Title: Staphylococcus aureus SAUSA300_1688 – Phenylalanyl-tRNA synthetase (Beta subunit)

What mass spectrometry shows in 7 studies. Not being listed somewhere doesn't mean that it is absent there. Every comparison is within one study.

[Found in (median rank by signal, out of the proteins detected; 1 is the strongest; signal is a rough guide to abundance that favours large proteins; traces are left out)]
cultured cells  no. 280 of 1400 (7 studies, 130 to 310)

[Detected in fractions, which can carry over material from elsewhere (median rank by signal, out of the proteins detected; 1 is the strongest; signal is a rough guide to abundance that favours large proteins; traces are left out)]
cultured cells, culture medium  no. 200 of 1400 (1 study)

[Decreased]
Staphylococcus aureus USA300 JE2 cultures in BHI broth | cefazolin (16 µg/mL) vs untreated | 1.6x (n=3)
Staphylococcus aureus JE2 (MRSA) cultures grown on agar | growth in milk vs growth on BHI | 2.4x (n=5)
Staphylococcus aureus JE2 (MRSA) cultures grown on agar | growth in milk vs growth on bovine serum | 1.7x (n=5)